Title: Protein content of human M1-polarized macrophages grown on a type I collagen-coated surface (rows 1–215 of 3870)

Macrophages derived from human blood were polarized toward the M1, pro-inflammatory state with interferon gamma and bacterial lipopolysaccharide while grown flat (2D) on a surface coated with type I collagen. Whole cells were lysed and their proteins measured by label-free mass spectrometry.

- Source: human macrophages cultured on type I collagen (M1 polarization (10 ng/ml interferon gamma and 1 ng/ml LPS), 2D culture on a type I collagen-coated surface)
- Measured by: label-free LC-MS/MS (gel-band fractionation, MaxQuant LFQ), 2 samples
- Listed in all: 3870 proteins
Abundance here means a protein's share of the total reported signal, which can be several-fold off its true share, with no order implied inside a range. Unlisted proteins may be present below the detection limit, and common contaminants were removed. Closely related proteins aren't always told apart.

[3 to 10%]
ACTB (Actin, cytoplasmic 1).

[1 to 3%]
AHNAK (Neuroblast differentiation-associated protein AHNAK); FLNA (Filamin A); H4C1 (Histone H4); MYH9 (Myosin-9); PKM (Pyruvate kinase PKM); TLN1 (Talin-1); VIM (Vimentin).

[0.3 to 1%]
ALDOA (Fructose-bisphosphate aldolase A); ANXA1 (Annexin A1); ANXA2/ANXA2P2 (Annexin A2); ANXA5 (Annexin A5); B7Z992 (Gelsolin); CAP1 (Adenylyl cyclase-associated protein 1); CFL1 (Cofilin-1); CLTC (Clathrin heavy chain 1); CTSB (Cathepsin B); CTSD (Cathepsin D); DYNC1H1 (Cytoplasmic dynein 1 heavy chain 1); EEF1A1 (Elongation factor 1-alpha 1); ENO1 (Alpha-enolase); FABP5 (Fatty acid-binding protein 5); GAPDH (Glyceraldehyde-3-phosphate dehydrogenase); GSTP1 (Glutathione S-transferase P); H2AC20/H2AC18 (Histone H2A type 2-C); H2BC13/H2BC14 (Histone H2B type 1-L); HSP90AA1 (Heat shock protein HSP 90-alpha); HSPA5 (Endoplasmic reticulum chaperone BiP); HSPA8 (Heat shock cognate 71 kDa protein); IQGAP1 (Ras GTPase-activating-like protein IQGAP1); LCP1 (Plastin-2); LGALS1 (Galectin-1); MSN (Moesin); PFN1 (Profilin-1); PGD (6-phosphogluconate dehydrogenase, decarboxylating); PGK1 (Phosphoglycerate kinase 1); PLEC (Plectin).
PPIA (Peptidyl-prolyl cis-trans isomerase A); PRDX1 (Peroxiredoxin-1); Q5D1D5 (Guanylate binding protein 1); S100A8 (Protein S100-A8); SOD2 (Superoxide dismutase [Mn], mitochondrial); STAT1 (Signal transducer and activator of transcription 1-alpha/beta); TPI1 (Triosephosphate isomerase); TUBA1B (Tubulin alpha-1B chain); TUBB4B (Tubulin beta-4B chain); TYMP (Thymidine phosphorylase).

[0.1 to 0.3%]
ACADVL (Very long-chain specific acyl-CoA dehydrogenase, mitochondrial); ACSL1 (Long-chain-fatty-acid--CoA ligase 1); ACTN1 (Alpha-actinin-1); ACTR2 (Actin-related protein 2); ACTR3 (Actin-related protein 3); ALDH2 (Aldehyde dehydrogenase, mitochondrial); ANPEP (Aminopeptidase N); ANXA4 (Annexin A4); ANXA6 (Annexin A6); APRT (Adenine phosphoribosyltransferase).
ARF1/ARF3 (ADP-ribosylation factor 1); ARHGDIA (Rho GDP-dissociation inhibitor 1); ARHGDIB (Rho GDP-dissociation inhibitor 2); ARPC1B (Actin-related protein 2/3 complex subunit 1B); ARPC2 (Actin-related protein 2/3 complex subunit 2); ARPC3 (Actin-related protein 2/3 complex subunit 3); ARPC4 (Actin-related protein 2/3 complex subunit 4); ASAH1 (ceramidase); ATP5F1A (ATP synthase F(1) complex subunit alpha, mitochondrial); ATP5F1B (ATP synthase F(1) complex subunit beta, mitochondrial).
ATP6V1A (V-type proton ATPase catalytic subunit A); ATP6V1B2 (V-type proton ATPase subunit B, brain isoform); B4DVJ0 (Glucose-6-phosphate isomerase); BLVRB (Flavin reductase (NADPH)); CALR (Calreticulin); CANX (Calnexin); CAPG (Macrophage-capping protein); CAPZA1 (F-actin-capping protein subunit alpha-1); CAPZA2 (F-actin-capping protein subunit alpha-2); CAPZB (F-actin-capping protein subunit beta).
CD14 (Monocyte differentiation antigen CD14); CD163 (Scavenger receptor cysteine-rich type 1 protein M130); CDC42 (Cell division control protein 42 homolog); CLIC1 (Chloride intracellular channel protein 1); CNDP2 (Cytosolic non-specific dipeptidase); COPA (Coatomer subunit alpha); CORO1A (Coronin-1A); COTL1 (Coactosin-like protein); CSTB (Cystatin-B); CTSS (Cathepsin S).
CTSZ (Cathepsin Z); CYFIP1 (Cytoplasmic FMR1-interacting protein 1); EEF2 (Elongation factor 2); EPB41L3 (Erythrocyte membrane protein band 4.1 like 3); FABP4 (Fatty acid-binding protein, adipocyte); FERMT3 (Fermitin family homolog 3); FTH1 (Ferritin heavy chain); FTL (Ferritin light chain); G6PD (Glucose-6-phosphate 1-dehydrogenase); GANAB (Neutral alpha-glucosidase AB).
GBP5 (Guanylate-binding protein 5); GDI2 (Rab GDP dissociation inhibitor beta); GLUD1/GLUD2 (Glutamate dehydrogenase 1, mitochondrial); GLUL (Glutamine synthetase); GNAI2 (Guanine nucleotide-binding protein G(i) subunit alpha-2); GPNMB (Transmembrane glycoprotein NMB); GPX1 (Glutathione peroxidase 1); GSR (Glutathione reductase, mitochondrial); H1-2 (Histone H1.2); H3C15 (Histone H3.2).
HADHA (Trifunctional enzyme subunit alpha, mitochondrial); HEL-213 (Epididymis luminal protein 213); HEL-214 (Epididymis luminal protein 214); HLA-C (HLA class I histocompatibility antigen, C alpha chain); HNRNPA2B1 (Heterogeneous nuclear ribonucleoproteins A2/B1); HSD17B4 (Peroxisomal multifunctional enzyme type 2); HSP90AB1 (Heat shock protein HSP 90-beta); HSP90B1 (Endoplasmin); HSPA1B/HSPA1A (Heat shock 70 kDa protein 1B); HSPA9 (Stress-70 protein, mitochondrial).
HSPD1 (60 kDa heat shock protein, mitochondrial); IDH1 (Isocitrate dehydrogenase [NADP] cytoplasmic); IDH2 (Isocitrate dehydrogenase [NADP], mitochondrial); IDO1 (Indoleamine 2,3-dioxygenase 1); IFI30 (Gamma-interferon-inducible lysosomal thiol reductase); IGF2R (Cation-independent mannose-6-phosphate receptor); IL4I1 (L-amino-acid oxidase); IQGAP2 (Ras GTPase-activating-like protein IQGAP2); ITGB2 (Integrin beta-2); KCTD12 (BTB/POZ domain-containing protein KCTD12).
LAP3 (Cytosol aminopeptidase); LDHA (L-lactate dehydrogenase A chain); LGALS3 (Galectin-3); LMNA (Prelamin-A/C); LRP1 (Prolow-density lipoprotein receptor-related protein 1); MACROH2A1 (Core histone macro-H2A.1); MDH2 (Malate dehydrogenase, mitochondrial); ME2 (NAD-dependent malic enzyme, mitochondrial); MYL12A/MYL12B/MYL9 (Myosin regulatory light chain 12A); MYL6 (Myosin light polypeptide 6).
MYOF (Myoferlin); NAMPT (Nicotinamide phosphoribosyltransferase); NUP160 (Nuclear pore complex protein Nup160); P4HB (Protein disulfide-isomerase); PDIA3 (Protein disulfide-isomerase A3); PDIA4 (Protein disulfide-isomerase A4); PGAM1 (Phosphoglycerate mutase 1); PPIB (Peptidyl-prolyl cis-trans isomerase B); PRKDC (DNA-dependent protein kinase catalytic subunit); PSAP (Prosaposin).
PSME2 (Proteasome activator complex subunit 2); PTPRC (Receptor-type tyrosine-protein phosphatase C); RAB10 (Ras-related protein Rab-10); RAB1B (Ras-related protein Rab-1B); RAB5C (Ras-related protein Rab-5C); RAB7A (Ras-related protein Rab-7a); RAP1A (Ras-related protein Rap-1A); RHOA (Transforming protein RhoA); RHOG (Rho-related GTP-binding protein RhoG); RNF213 (E3 ubiquitin-protein ligase RNF213).
RNH1 (Ribonuclease inhibitor); RPS27A (Ubiquitin-ribosomal protein eS31 fusion protein); S100A11 (Protein S100-A11); S100A9 (Protein S100-A9); SAMD9 (Sterile alpha motif domain-containing protein 9); SAMHD1 (Deoxynucleoside triphosphate triphosphohydrolase SAMHD1); SERPINB1 (Leukocyte elastase inhibitor); SERPINB2 (Plasminogen activator inhibitor 2); SLC25A5 (ADP/ATP translocase 2); SLC25A6 (ADP/ATP translocase 3).
SQOR (Sulfide:quinone oxidoreductase, mitochondrial); TAGLN2 (Transgelin-2); TALDO1 (Transaldolase); TKT (Transketolase); TPM3 (Tropomyosin 3); TPP1 (Tripeptidyl-peptidase 1); TUBB (Tubulin beta chain); UBA1 (Ubiquitin-like modifier-activating enzyme 1); VCP (Transitional endoplasmic reticulum ATPase); VDAC1 (Non-selective voltage-gated ion channel VDAC1).
WARS1 (Tryptophan--tRNA ligase, cytoplasmic); WDR1 (WD repeat-containing protein 1); YWHAB (14-3-3 protein beta/alpha); YWHAE (14-3-3 protein epsilon); YWHAZ (14-3-3 protein zeta/delta).

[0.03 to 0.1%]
AAAS (Aladin); ACTN4 (Alpha-actinin-4); AKR1A1 (Aldo-keto reductase family 1 member A1); ALDH1A1 (Aldehyde dehydrogenase 1A1); CAPN1 (Calpain-1 catalytic subunit); CES1 (Liver carboxylesterase 1); CSE1L (Exportin-2); CYRIB (CYFIP-related Rac1 interactor B); EFHD2 (EF-hand domain-containing protein D2); ERP29 (Endoplasmic reticulum resident protein 29); GNB1 (Guanine nucleotide-binding protein G(I)/G(S)/G(T) subunit beta-1); H1-5 (Histone H1.5); HEXB (Beta-hexosaminidase subunit beta); HK1 (Hexokinase-1); HYOU1 (Hypoxia up-regulated protein 1); MDH1 (Malate dehydrogenase, cytoplasmic); MX1 (Interferon-induced GTP-binding protein Mx1); NAGK (N-acetyl-D-glucosamine kinase); NME2/NME2P1 (Nucleoside diphosphate kinase B); PCBP1 (Poly(rC)-binding protein 1); PDIA6 (Protein disulfide-isomerase A6); PRDX3 (Thioredoxin-dependent peroxide reductase, mitochondrial); PSME1 (Proteasome activator complex subunit 1); RAB14 (Ras-related protein Rab-14).
RAB6B (Ras-related protein Rab-6B); RACK1 (Small ribosomal subunit protein RACK1); RPN1 (Dolichyl-diphosphooligosaccharide--protein glycosyltransferase subunit 1); RPS3 (Small ribosomal subunit protein uS3); SH3BGRL3 (SH3 domain-binding glutamic acid-rich-like protein 3); STOM (Stomatin); UGGT1 (UDP-glucose:glycoprotein glucosyltransferase 1); VDAC2 (Non-selective voltage-gated ion channel VDAC2); YWHAG (14-3-3 protein gamma).

The most abundant proteins are cytoskeletal (actin, vimentin, filamin A, myosin-9, talin-1, plastin-2) and glycolytic enzymes, as expected for adherent macrophages. Interferon-inducible proteins such as guanylate binding protein 1, STAT1, thymidine phosphorylase and cytosol aminopeptidase already rank high, consistent with interferon gamma stimulation. The alarmin S100A8 and lysosomal cathepsins B and D are also prominent.